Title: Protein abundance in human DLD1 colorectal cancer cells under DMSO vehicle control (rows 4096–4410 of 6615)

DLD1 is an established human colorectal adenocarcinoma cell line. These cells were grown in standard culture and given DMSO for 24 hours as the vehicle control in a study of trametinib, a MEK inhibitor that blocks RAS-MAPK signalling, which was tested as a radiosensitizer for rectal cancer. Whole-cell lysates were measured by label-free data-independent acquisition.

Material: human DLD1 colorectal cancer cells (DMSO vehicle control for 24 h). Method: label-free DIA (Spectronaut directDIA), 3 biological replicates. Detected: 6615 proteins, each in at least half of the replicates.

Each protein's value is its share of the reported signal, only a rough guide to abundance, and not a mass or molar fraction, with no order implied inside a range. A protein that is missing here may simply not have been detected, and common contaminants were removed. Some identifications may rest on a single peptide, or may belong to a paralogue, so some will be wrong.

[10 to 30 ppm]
Protein AAR2 homolog (AAR2); Multidrug resistance-associated protein 1 (ABCC1); Malonate--CoA ligase ACSF3, mitochondrial (ACSF3); Actin-related protein 6 (ACTR6); Actin-related protein 8 (ACTR8); Adhesion G protein-coupled receptor E5 (ADGRE5); Aldo-keto reductase family 1 member C3 (AKR1C3); AKT-interacting protein (AKTIP); CD166 antigen (ALCAM); Chitobiosyldiphosphodolichol beta-mannosyltransferase (ALG1); tRNA endonuclease ANKZF1 (ANKZF1); AP-1 complex subunit sigma-3 (AP1S3); Methylthioribulose-1-phosphate dehydratase (APIP); MICOS complex subunit MIC27 (APOOL); Rho guanine nucleotide exchange factor 11 (ARHGEF11); E3 ubiquitin-protein ligase ARIH2 (ARIH2); cAMP-regulated phosphoprotein 19 (ARPP19); Beta-arrestin-2 (ARRB2); Arf-GAP with SH3 domain, ANK repeat and PH domain-containing protein 1 (ASAP1); Cysteine protease ATG4B (ATG4B); Sodium/potassium-transporting ATPase subunit alpha-2 (ATP1A2); Late secretory pathway protein AVL9 homolog (AVL9); BRISC and BRCA1-A complex member 2 (BABAM2); Branched-chain alpha-ketoacid dehydrogenase kinase (BCKDK); BET1 homolog (BET1); BH3-interacting domain death agonist (BID); Biogenesis of lysosome-related organelles complex 1 subunit 1 (BLOC1S1); Vesicle transport protein SEC20 (BNIP1); Serine hydrolase BPHL (BPHL); Serine/threonine-protein kinase B-raf (BRAF).
BRCA1-associated protein (BRAP); UPF0489 protein C5orf22 (C5orf22); Splicing factor C9orf78 (C9orf78); Calmodulin-regulated spectrin-associated protein 1 (CAMSAP1); Calpain-7 (CAPN7); Calcium-regulated heat-stable protein 1 (CARHSP1); Caspase-4 (CASP4); Caspase-9 (CASP9); Coiled-coil and C2 domain-containing protein 1B (CC2D1B); Coiled-coil domain-containing protein 93 (CCDC93); Cell division cycle protein 20 homolog (CDC20); Cdc42 effector protein 4 (CDC42EP4); Cell division cycle-associated 7-like protein (CDCA7L); Cyclin-dependent kinase 12 (CDK12); Centrosomal protein of 170 kDa (CEP170); Centrosomal protein of 170 kDa protein B (CEP170B); Centrin-2 (CETN2); Chromodomain-helicase-DNA-binding protein 2 (CHD2); Charged multivesicular body protein 4c (CHMP4C); Charged multivesicular body protein 6 (CHMP6); Chromosome transmission fidelity protein 8 homolog (CHTF8); Cytoskeleton-associated protein 2 (CKAP2); Claudin-3 (CLDN3); Polyribonucleotide 5'-hydroxyl-kinase Clp1 (CLP1); CCR4-NOT transcription complex subunit 11 (CNOT11); CCR4-NOT transcription complex subunit 6 (CNOT6); COMM domain-containing protein 5 (COMMD5); Ceramide-1-phosphate transfer protein (CPTP); Probable serine carboxypeptidase CPVL (CPVL); Cystatin-C (CST3).
Cystatin-F (CST7); Cleavage stimulation factor subunit 1 (CSTF1); RNA polymerase-associated protein CTR9 homolog (CTR9); Coxsackievirus and adenovirus receptor (CXADR); Cytochrome b5 (CYB5A); Cytochrome b-245 light chain (CYBA); DDB1- and CUL4-associated factor 8 (DCAF8); Dynactin subunit 5 (DCTN5); Dynactin subunit 6 (DCTN6); Dihydroorotate dehydrogenase (quinone), mitochondrial (DHODH); Disks large-associated protein 5 (DLGAP5); Dynein axonemal assembly factor 5 (DNAAF5); Deoxyribonuclease-2-alpha (DNASE2); Protein DOP1B (DOP1B); Dynein light chain 2, cytoplasmic (DYNLL2); Enoyl-CoA delta isomerase 2 (ECI2); Protein ECT2 (ECT2); Elongation factor-like GTPase 1 (EFL1); Egl nine homolog 1 (EGLN1); Engulfment and cell motility protein 2 (ELMO2); ER membrane protein complex subunit 3 (EMC3); Mitochondrial enolase superfamily member 1 (ENOSF1); Transcription and mRNA export factor ENY2 (ENY2); E1A-binding protein p400 (EP400); Ephrin type-A receptor 2 (EPHA2); Ephrin type-B receptor 4 (EPHB4); Epidermal growth factor receptor kinase substrate 8-like protein 1 (EPS8L1); Endoplasmic reticulum-Golgi intermediate compartment protein 1 (ERGIC1); Endoplasmic reticulum-Golgi intermediate compartment protein 3 (ERGIC3); Ethanolamine kinase 1 (ETNK1).
Exocyst complex component 1 (EXOC1); Exocyst complex component 6B (EXOC6B); Nuclease EXOG, mitochondrial (EXOG); Protein lifeguard 2 (FAIM2); Serine protease FAM111B (FAM111B); Fanconi anemia group D2 protein (FANCD2); F-box/LRR-repeat protein 18 (FBXL18); F-BAR domain only protein 2 (FCHO2); FH1/FH2 domain-containing protein 1 (FHOD1); Protein FMC1 homolog (FMC1); Forkhead box protein J2 (FOXJ2); FAD-dependent oxidoreductase domain-containing protein 1 (FOXRED1); Ferritin heavy chain (FTH1); tRNA (cytidine(32)/guanosine(34)-2'-O)-methyltransferase (FTSJ1); ADP-ribosylation factor-binding protein GGA3 (GGA3); Geranylgeranyl pyrophosphate synthase (GGPS1); DNA replication complex GINS protein SLD5 (GINS4); Glycolipid transfer protein (GLTP); GEM-interacting protein (GMIP); Glucosamine-6-phosphate deaminase 2 (GNPDA2); G patch domain-containing protein 11 (GPATCH11); Glutathione S-transferase theta-2 (GSTT2/GSTT2B); General transcription factor IIH subunit 2 (GTF2H2/GTF2H2C); PTB domain-containing engulfment adapter protein 1 (GULP1); 2-hydroxyacyl-CoA lyase 1 (HACL1); HAUS augmin-like complex subunit 1 (HAUS1); HAUS augmin-like complex subunit 4 (HAUS4); HCG1984214, isoform CRA_a (hCG_1984214); HEAT repeat-containing protein 3 (HEATR3); 3'-5' exoribonuclease HELZ2 (HELZ2).
HIG1 domain family member 2A, mitochondrial (HIGD2A); Protein Hikeshi (HIKESHI); Adenosine 5'-monophosphoramidase HINT3 (HINT3); High mobility group protein 20A (HMG20A); 3-hydroxy-3-methylglutaryl-coenzyme A reductase (HMGCR); High mobility group nucleosome-binding domain-containing protein 4 (HMGN4); BLOC-2 complex member HPS5 (HPS5); BLOC-2 complex member HPS6 (HPS6); Interferon alpha-inducible protein 27-like protein 1 (IFI27L1); Intraflagellar transport protein 27 homolog (IFT27); Inhibitor of nuclear factor kappa-B kinase-interacting protein (IKBIP); Integrator complex subunit 6 (INTS6); Integrator complex subunit 7 (INTS7); Insulin receptor substrate 1 (IRS1); Inositol-tetrakisphosphate 1-kinase (ITPK1); Tyrosine-protein kinase JAK1 (JAK1); Junctophilin-1 (JPH1); Transcription factor JunB (JUNB); Kelch repeat and BTB domain-containing protein 2 (KBTBD2); Lysine-specific demethylase 4A (KDM4A); Kelch-like ECH-associated protein 1 (KEAP1); Kinesin-like protein KIF20B (KIF20B); Kinesin-like protein KIF23 (KIF23); Kinesin-associated protein 3 (KIFAP3); Mast/stem cell growth factor receptor Kit (KIT); Lipid droplet-associated hydrolase (LDAH); Leptin receptor overlapping transcript-like 1 (LEPROTL1); Lysosomal acid lipase/cholesteryl ester hydrolase (LIPA); Leucine-rich repeat-containing protein 42 (LRRC42); Protein LZIC (LZIC).
ADP-ribose glycohydrolase MACROD1 (MACROD1); Alpha-mannosidase 2C1 (MAN2C1); Mitogen-activated protein kinase kinase kinase kinase 4 (MAP4K4); Mitogen-activated protein kinase 8 (MAPK8); E3 ubiquitin-protein ligase MARCHF6 (MARCHF6); Myristoylated alanine-rich C-kinase substrate (MARCKS); Serine/threonine-protein kinase greatwall (MASTL); Acyl-coenzyme A thioesterase MBLAC2 (MBLAC2); Methylcrotonoyl-CoA carboxylase subunit alpha, mitochondrial (MCCC1); Chromatin modification-related protein MEAF6 (MEAF6); Mediator of RNA polymerase II transcription subunit 19 (MED19); 7SK snRNA methylphosphate capping enzyme (MEPCE); Protein-L-histidine N-pros-methyltransferase (METTL9); Protein AF-9 (MLLT3); Malonyl-CoA decarboxylase, mitochondrial (MLYCD); Mitochondrial pyruvate carrier 1 (MPC1); MRG/MORF4L-binding protein (MRGBP); rRNA methyltransferase 1, mitochondrial (MRM1); Large ribosomal subunit protein bL20m (MRPL20); Large ribosomal subunit protein bL21m (MRPL21); Large ribosomal subunit protein mL42 (MRPL42); Large ribosomal subunit protein mL46 (MRPL46); Large ribosomal subunit protein mL51 (MRPL51); Cytochrome c oxidase subunit 1 (MT-CO1); NADH-ubiquinone oxidoreductase chain 2 (MT-ND2); NADH-ubiquinone oxidoreductase chain 5 (MT-ND5); Mitochondrial carrier homolog 1 (MTCH1); Mitochondrial ribosome-associated GTPase 1 (MTG1); Mucin-5AC (MUC5AC); Unconventional myosin-Vc (MYO5C).
Alpha-N-acetylglucosaminidase (NAGLU); N-acylneuraminate-9-phosphatase (NANP); Nibrin (NBN); Complex I intermediate-associated protein 30, mitochondrial (NDUFAF1); Protein NEDD1 (NEDD1); Neurofibromin (NF1); Non-homologous end-joining factor 1 (NHEJ1); Actin remodeling regulator NHS (NHS); Nucleolar protein 8 (NOL8); Nuclear exosome regulator NRDE2 (NRDE2); Non-structural maintenance of chromosomes element 3 homolog (NSMCE3); 5'-nucleotidase domain-containing protein 2 (NT5DC2); Iron-sulfur cluster transfer protein NUBPL (NUBPL); Nuclear pore membrane glycoprotein 210-like (NUP210L); NTF2-related export protein 1 (NXT1); Oxidized low-density lipoprotein receptor 1 (OLR1); Oxysterol-binding protein-related protein 3 (OSBPL3); Oxidation resistance protein 1 (OXR1); Serine/threonine-protein kinase PAK 4 (PAK4); Pantothenate kinase 1 (PANK1); Protein mono-ADP-ribosyltransferase PARP9 (PARP9); PAX3- and PAX7-binding protein 1 (PAXBP1); Pericentrin (PCNT); Phosducin-like protein 3 (PDCL3); cGMP-dependent 3',5'-cyclic phosphodiesterase (PDE2A); Retinal rod rhodopsin-sensitive cGMP 3',5'-cyclic phosphodiesterase subunit delta (PDE6D); Pyruvate dehydrogenase phosphatase regulatory subunit, mitochondrial (PDPR); Peroxisomal ATPase PEX1 (PEX1); Pyroglutamyl-peptidase 1 (PGPEP1); Polyhomeotic-like protein 3 (PHC3).
PHD finger protein 10 (PHF10); Phosphatidylinositol 3-kinase catalytic subunit type 3 (PIK3C3); Plakophilin-4 (PKP4); 1-phosphatidylinositol 4,5-bisphosphate phosphodiesterase eta-1 (PLCH1); Pleckstrin homology domain-containing family A member 5 (PLEKHA5); Pleckstrin homology domain-containing family F member 2 (PLEKHF2); Xaa-Arg dipeptidase (PM20D2); Ribonuclease P protein subunit p29 (POP4); Peptidyl-prolyl cis-trans isomerase E (PPIE); Proline-rich protein 15-like protein (PRR15L); Prosaposin (PSAP); Proteasome subunit beta type-9 (PSMB9); Proteasome assembly chaperone 3 (PSMG3); Pyridine nucleotide-disulfide oxidoreductase domain-containing protein 1 (PYROXD1); Ras-related protein Rab-17 (RAB17); Ras-related protein Rab-2B (RAB2B); Ras-related protein Rab-33B (RAB33B); Rab GTPase-binding effector protein 1 (RABEP1); Rab9 effector protein with kelch motifs (RABEPK); Ral GTPase-activating protein subunit alpha-1 (RALGAPA1); Ran-binding protein 10 (RANBP10); Ras and EF-hand domain-containing protein (RASEF); E3 ubiquitin-protein ligase RBBP6 (RBBP6); Roquin-2 (RC3H2); E3 ubiquitin-protein transferase RMND5A (RMND5A); Ribonuclease H2 subunit B (RNASEH2B); Ribonuclease P protein subunit p40 (RPP40); Retinoic acid receptor RXR-alpha (RXRA); Retinoic acid receptor RXR-beta (RXRB); Scavenger receptor class B member 1 (SCARB1).
Retinoid-inducible serine carboxypeptidase (SCPEP1); Secernin-2 (SCRN2); Septin-8 (SEPTIN8); Signal-induced proliferation-associated 1-like protein 3 (SIPA1L3); SLAIN motif-containing protein 2 (SLAIN2); Solute carrier family 12 member 7 (SLC12A7); High affinity copper uptake protein 1 (SLC31A1); Solute carrier family 67 member A1 (SLC67A1); Cationic amino acid transporter 4 (SLC7A4); Mothers against decapentaplegic homolog 3 (SMAD3); Synaptosomal-associated protein 23 (SNAP23); Sorbin and SH3 domain-containing protein 1 (SORBS1); Ankyrin repeat domain-containing protein SOWAHC (SOWAHC); Sp110 nuclear body protein (SP110); Kinetochore protein Spc25 (SPC25); Cytospin-A (SPECC1L); Protein spire homolog 1 (SPIRE1); Spectrin beta chain, non-erythrocytic 2 (SPTBN2); Steroid receptor RNA activator 1 (SRA1); SLIT-ROBO Rho GTPase-activating protein 1 (SRGAP1); Sorcin (SRI); Serine/threonine-protein kinase 10 (STK10); Inactive C-alpha-formylglycine-generating enzyme 2 (SUMF2); SUN domain-containing protein 1 (SUN1); Syntabulin (SYBU); Synaptojanin-2 (SYNJ2); Transforming acidic coiled-coil-containing protein 2 (TACC2); Serine/threonine-protein kinase TAO1 (TAOK1); Tudor domain-containing protein 7 (TDRD7); Telomeric repeat-binding factor 2-interacting protein 1 (TERF2IP).
Transcription factor Dp family member 3 (TFDP3); Transforming growth factor-beta receptor-associated protein 1 (TGFBRAP1); Probable tRNA(His) guanylyltransferase (THG1L); Mitochondrial import inner membrane translocase subunit Tim13 (TIMM13); Transmembrane emp24 domain-containing protein 3 (TMED3); Transmembrane protein 106B (TMEM106B); Transmembrane protein 160 (TMEM160); Transmembrane protein 177 (TMEM177); Thiol S-methyltransferase TMT1A (TMT1A); Tonsoku-like protein (TONSL); DNA topoisomerase 3-beta-1 (TOP3B); Tumor necrosis factor receptor type 1-associated DEATH domain protein (TRADD); Cdc42-interacting protein 4 (TRIP10); tRNA-splicing endonuclease subunit Sen54 (TSEN54); Testis-specific Y-encoded-like protein 1 (TSPYL1); Gamma-tubulin complex component 4 (TUBGCP4); Gamma-tubulin complex component 5 (TUBGCP5); tRNA wybutosine-synthesizing protein 3 homolog (TYW3); Ubiquitin-associated domain-containing protein 2 (UBAC2); Ubiquitin-like protein 4A (UBL4A); Upstream-binding protein 1 (UBP1); UBX domain-containing protein 6 (UBXN6); Ubiquinol-cytochrome c reductase complex assembly factor 1 (UQCC1); Ubiquitin carboxyl-terminal hydrolase 25 (USP25); UDP-glucuronic acid decarboxylase 1 (UXS1); Vesicle transport through interaction with t-SNAREs homolog 1B (VTI1B); WW domain-containing adapter protein with coiled-coil (WAC); WASH complex subunit 3 (WASHC3); WD repeat and FYVE domain-containing protein 1 (WDFY1); WD repeat-containing protein 62 (WDR62).
Exportin-6 (XPO6); YEATS domain-containing protein 4 (YEATS4); Zinc finger CCCH domain-containing protein 13 (ZC3H13); Zinc finger CCCH domain-containing protein 8 (ZC3H8); Zinc finger CCCH-type antiviral protein 1-like (ZC3HAV1L); Zinc finger C3HC-type protein 1 (ZC3HC1); MYND-type zinc finger-containing chromatin reader ZMYND8 (ZMYND8); Zinc finger protein 148 (ZNF148); Zinc finger protein 280D (ZNF280D); Zinc finger protein 318 (ZNF318); Zinc finger protein 511 (ZNF511); Zinc finger protein 579 (ZNF579); Zinc finger protein 592 (ZNF592); Zinc finger protein 687 (ZNF687); Zyxin (ZYX).